ZMO1710, Signal peptidase I, Zymomonas mobilis

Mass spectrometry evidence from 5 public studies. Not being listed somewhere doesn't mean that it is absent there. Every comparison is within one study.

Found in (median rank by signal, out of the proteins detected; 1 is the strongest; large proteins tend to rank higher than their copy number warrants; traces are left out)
  cultured cells  no. 820 of 1500 (5 studies, 600 to 900)

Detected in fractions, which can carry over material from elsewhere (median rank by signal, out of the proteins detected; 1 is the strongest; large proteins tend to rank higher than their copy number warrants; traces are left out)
  cultured cells, culture medium  no. 300 of 1200 (1 study)

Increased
  Zymomonas mobilis ZM4 cells grown in rich medium with glucose; aerobic vs anaerobic growth, rich medium, growth phase: 1.5× (n=3)

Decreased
  extracellular fraction (culture supernatant) of Zymomonas mobilis ZM4 expressing Caulobacter crescentus glycosyl hydrolase GH3; cellobiose-adapted growth vs glucose growth: 4.7× (n=3)
  extracellular fraction (culture supernatant) of Zymomonas mobilis ZM4 expressing Caulobacter crescentus glycosyl hydrolase GH3; sucrose-adapted growth vs glucose growth: 2.2× (n=3)